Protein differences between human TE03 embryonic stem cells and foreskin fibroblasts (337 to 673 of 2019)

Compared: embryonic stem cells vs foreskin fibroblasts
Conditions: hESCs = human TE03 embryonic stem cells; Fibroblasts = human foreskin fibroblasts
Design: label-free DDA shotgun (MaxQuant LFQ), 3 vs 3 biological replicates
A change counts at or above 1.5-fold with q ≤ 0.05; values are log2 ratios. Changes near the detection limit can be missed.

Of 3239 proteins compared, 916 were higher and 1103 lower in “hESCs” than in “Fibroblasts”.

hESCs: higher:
Symbol	Log2 ratio	Same direction in
PRPSAP2	+2.7	3/3
SEPHS1	+2.7	3/3
TCOF1	+2.7	3/3
BRD4	+2.6	3/3
ENAH	+2.6	3/3
NUP54	+2.6	3/3
NUP50	+2.6	3/3
LGALS3BP	+2.6	3/3
GEMIN5	+2.6	3/3
PRPS1	+2.6	3/3
DNAJA2	+2.5	3/3
RBM4/RBM4B	+2.5	3/3
GJA1	+2.5	3/3
CPSF6	+2.5	3/3
NUP107	+2.4	3/3
AK4	+2.4	3/3
EBNA1BP2	+2.4	3/3
TJP1	+2.4	3/3
FKBP4	+2.3	3/3
HDAC2	+2.3	3/3
RANBP2	+2.3	3/3
JPT2	+2.3	3/3
WDR43	+2.3	3/3
PSIP1	+2.3	3/3
TRIM28	+2.3	3/3
RAVER1	+2.3	3/3
ACIN1	+2.3	3/3
PRKCI	+2.3	2/2
USP7	+2.2	3/3
MARCKSL1	+2.2	3/3
SUPT16H	+2.2	3/3
SMARCB1	+2.2	3/3
TJP2	+2.2	3/3
EMG1	+2.2	3/3
SRSF9	+2.2	3/3
SLC25A4	+2.2	3/3
NIP7	+2.1	3/3
U2SURP	+2.1	3/3
PCCA	+2.1	3/3
LYPLA1	+2.1	3/3
LRRC40	+2.1	3/3
PRRC2A	+2.1	3/3
CPSF7	+2.1	3/3
SUPT6H	+2.1	3/3
CBX1	+2.1	3/3
SMN1	+2.1	3/3
CPSF2	+2.1	3/3
TPM1	+2.1	3/3
TCERG1	+2.0	3/3
DHX30	+2.0	3/3
PCK2	+2.0	3/3
CLASP1	+2.0	3/3
SLC2A1	+2.0	3/3
SART3	+2.0	3/3
SCAF4	+2.0	3/3
HNRNPAB	+2.0	3/3
EZR	+2.0	3/3
DDX39A	+2.0	3/3
SET	+2.0	3/3
NUP93	+2.0	3/3
RPA3	+1.9	3/3
IDE	+1.9	3/3
SRP9	+1.9	3/3
SLC25A13	+1.9	3/3
DFFA	+1.9	3/3
PSMG1	+1.9	3/3
WDR3	+1.9	3/3
SF3A2	+1.9	3/3
MIX23	+1.9	3/3
PAICS	+1.8	3/3
PDCL3	+1.8	3/3
PDS5B	+1.8	3/3
CDC73	+1.8	3/3
PNN	+1.8	3/3
ENO2	+1.8	3/3
MRTO4	+1.8	3/3
TMPO	+1.8	3/3
SYMPK	+1.8	3/3
BCAS2	+1.8	3/3
SMAD4	+1.8	3/3
YARS2	+1.8	3/3
TTLL12	+1.8	3/3
ANP32E	+1.7	3/3
ASNS	+1.7	3/3

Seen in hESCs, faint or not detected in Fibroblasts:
Gene name	Replicates detected
ARRB1	3/3
NACC1	3/3
SUMO1	3/3
NOL11	3/3
MTA1	3/3
RRP9	3/3
PPIL1	3/3
GTF3C1	3/3
SELENOH	3/3
CLDN6	3/3
MCMBP	3/3
RPRD1A	3/3
VSNL1	3/3
DPF2	3/3
PIN4	3/3
LIG3	3/3
LYAR	3/3
ZMYM2	3/3
WDR36	3/3
KIF2C	3/3
NOP10	3/3
POLDIP3	3/3
TRIM24	3/3
PPIG	3/3
GSTZ1	3/3
ATP1B1	3/3
PPID	3/3
POU5F1/POU5F1B	3/3
UTF1	3/3
SNW1	3/3
POGZ	3/3
UBFD1	3/3
ZRANB2	3/3
SMPDL3B	3/3
RBP1	3/3
PYM1	3/3
ARID1A	3/3
APIP	3/3
EEF1A2	3/3
PDK3	3/3
ASH2L	3/3
CTH	3/3
UBE2V2	3/3
CPSF3	3/3
TUBA4A	3/3
PIPOX	3/3
LIN7C/LIN7A	3/3
PTPN1	3/3
CELF1	3/3
MAD2L1	3/3
PBRM1	3/3
DNAJB6	3/3
SF3B4	3/3
AP1M2	3/3
SMARCE1	3/3
COPS7B	3/3
UTP4	3/3
BMS1	3/3
KIF5C/KIF5A	3/3
UBE2C	3/3
UTP20	3/3
SGPL1	3/3
DCTPP1	3/3
KDM3B	3/3
PHIP	3/3
MBD3	3/3
PRODH	3/3
LAMA5	3/3
ARID3B	3/3
OCIAD2	3/3
SORL1	3/3
L1RE1	3/3
SUPT5H	3/3
BABAM1	3/3
DSG2	3/3
USP28	3/3
TMA7	3/3
NUP85	3/3
UBE2G1	3/3
ESRP1	3/3
ADD2	3/3
DDX47	3/3
RHOT2	3/3
RPS6KA1	3/3

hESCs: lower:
Gene	Log2 ratio	Same direction in
HPCAL1	-3.2	2/2
FAHD1	-3.2	3/3
SGSH	-3.2	2/2
TES	-3.2	3/3
ARL8B	-3.1	3/3
B2M	-3.1	3/3
NUCB2	-3.1	3/3
PCYOX1	-3.1	3/3
ANXA6	-3.0	3/3
NCKAP1	-3.0	3/3
CBR3	-2.9	3/3
S100A11	-2.9	3/3
PARP4	-2.9	2/2
HSPB1	-2.9	3/3
PDIA5	-2.9	3/3
ARL6IP5	-2.8	3/3
LAMP2	-2.8	3/3
ADD3	-2.8	3/3
RTN4	-2.8	3/3
COX6A1	-2.8	2/2
CTSA	-2.8	3/3
SUCLG2	-2.8	3/3
PARVA	-2.8	3/3
INF2	-2.8	3/3
TPBG	-2.8	3/3
SERPINB6	-2.7	3/3
PSMD5	-2.7	3/3
MPV17	-2.7	3/3
VAMP3/VAMP2	-2.7	3/3
LAMB1	-2.7	2/2
NSF	-2.7	3/3
FKBP10	-2.7	3/3
CYB5R3	-2.6	3/3
ANXA11	-2.6	3/3
UBE2L6	-2.6	3/3
PTK7	-2.6	3/3
TMEM43	-2.6	3/3
NNT	-2.6	3/3
BLVRA	-2.6	3/3
ITGB5	-2.6	3/3
CYP51A1	-2.6	3/3
STOM	-2.6	3/3
G6PD	-2.5	3/3
HMGCL	-2.5	3/3
ADK	-2.5	3/3
NPTN	-2.5	3/3
NAGK	-2.5	3/3
FLII	-2.5	3/3
CAPNS1	-2.5	3/3
NEK9	-2.5	3/3
CPPED1	-2.5	3/3
CD276	-2.4	3/3
RRAS	-2.4	3/3
CRTAP	-2.4	3/3
AKR7A2	-2.4	3/3
TUBB3	-2.4	3/3
MYO18A	-2.4	2/2
MYDGF	-2.4	3/3
ARL8A	-2.3	3/3
HP1BP3	-2.3	3/3
SPARC	-2.3	3/3
GSTK1	-2.3	3/3
MGST3	-2.3	3/3
PRAF2	-2.3	2/2
TLN1	-2.3	3/3
TOLLIP	-2.3	2/2
MAP1LC3B/MAP1LC3B2	-2.2	3/3
ADPGK	-2.2	3/3
PROCR	-2.2	3/3
ILK	-2.2	3/3
CRABP2	-2.2	3/3
ITGB1	-2.2	3/3
SEC24D	-2.2	3/3
STAT2	-2.2	3/3
TMX3	-2.2	3/3
ERGIC3	-2.2	3/3
ANXA5	-2.2	3/3
PLIN3	-2.2	3/3
POFUT1	-2.2	3/3
CYFIP1	-2.2	3/3
COTL1	-2.2	3/3
PEA15	-2.2	3/3
RAP2B	-2.2	2/2
CLTB	-2.2	3/3

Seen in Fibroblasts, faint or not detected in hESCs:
Gene	Replicates detected
CTSL	3/3
AKR1D1	3/3
RRAGA/RRAGB	3/3
HLA-B	3/3
STX4	3/3
PLXNB2	3/3
STAT6	3/3
TMOD1	3/3
LMO7	3/3
DAB2	3/3
STX12	3/3
FBN1	3/3
PBXIP1	3/3
PCYT2	3/3
RELA	3/3
TGM2	3/3
GK/GK3	3/3
PRKACB	3/3
FNDC3A	3/3
SLFN5	3/3
ELOVL1	3/3
MBNL1/MBNL2	3/3
PGRMC2	3/3
SERPINE1	3/3
PLCD1	3/3
PCOLCE	3/3
CYB5R1	3/3
C1R	3/3
PURA	3/3
RFTN1	3/3
GLMP	3/3
LXN	3/3
LMOD1	3/3
PGM5	3/3
MMP2	3/3
FARP1	3/3
DES	3/3
NDRG1	3/3
FKBP7	3/3
CRAT	3/3
CYBRD1	3/3
SYNC	3/3
MRGPRF	3/3
SUMF2	3/3
CAVIN2	3/3
IL6ST	3/3
DYNLT3	3/3
TLN2	3/3
RPS4Y1	3/3
SLC22A4	3/3
WLS	3/3
TSPAN3	3/3
CLMP	3/3
S100A16	3/3
ROCK2	3/3
TGFB1I1	3/3
SCYL1	3/3
MAGT1	3/3
PAM	3/3
COLEC12	3/3
RAB32	3/3
MOV10	3/3
MGLL	3/3
CTSZ	3/3
IAH1	3/3
PTGFRN	3/3
NIBAN1	3/3
CD109	3/3
DGKA	3/3
LMF2	3/3
GSDME	3/3
LPXN	3/3
PRNP	3/3
ITGA3	3/3
CMBL	3/3
CNTNAP1	3/3
P3H4	3/3
UAP1	3/3
ENG	3/3
SLC17A5	3/3
ECM1	3/3
FKBP11	3/3
STAB1	3/3
HSD17B11	3/3
CNRIP1	3/3